Title: Macaca mulatta ATP1A1 Sodium/potassium-transporting ATPase subunit alpha

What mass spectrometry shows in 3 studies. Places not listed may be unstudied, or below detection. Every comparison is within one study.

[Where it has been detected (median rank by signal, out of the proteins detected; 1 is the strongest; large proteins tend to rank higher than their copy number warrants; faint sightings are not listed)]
* kidney  no. 25 of 5900 (1 study)
* primary visual cortex  no. 12 of 1200 (1 study)
* entorhinal cortex  no. 13 of 1300 (1 study)
* dorsolateral prefrontal cortex  no. 16 of 1100 (1 study)
* superior temporal gyrus  no. 45 of 6000 (1 study)
* supramarginal gyrus  no. 48 of 6200 (1 study)
* hippocampus  no. 75 of 5800 (1 study)
* frontal pole  no. 87 of 6000 (1 study)
* hypothalamus  no. 100 of 6100 (1 study)
* duodenum  no. 140 of 5900 (1 study)
* pituitary gland  no. 160 of 7200 (1 study)
* thyroid gland  no. 190 of 5000 (1 study)
* cecum  no. 240 of 6500 (1 study)
* stomach  no. 290 of 6600 (1 study)
* ileocecum  no. 370 of 5300 (1 study)
* fallopian tube  no. 450 of 6400 (1 study)
* adrenal gland  no. 600 of 7100 (1 study)
* heart  no. 410 of 3300 (1 study)
* ovary  no. 490 of 4400 (1 study)
* carotid artery  no. 680 of 4500 (1 study)
* spleen  no. 850 of 6400 (1 study)
* aortic arch  no. 780 of 4800 (1 study)
* uterus  no. 790 of 4800 (1 study)
* thymus  no. 960 of 6800 (1 study)
* femoral artery  no. 1300 of 3500 (1 study)

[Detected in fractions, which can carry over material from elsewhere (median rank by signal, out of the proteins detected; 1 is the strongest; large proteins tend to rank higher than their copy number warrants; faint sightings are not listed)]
* prefrontal cortex, heat-stable fraction  no. 220 of 1200 (1 study)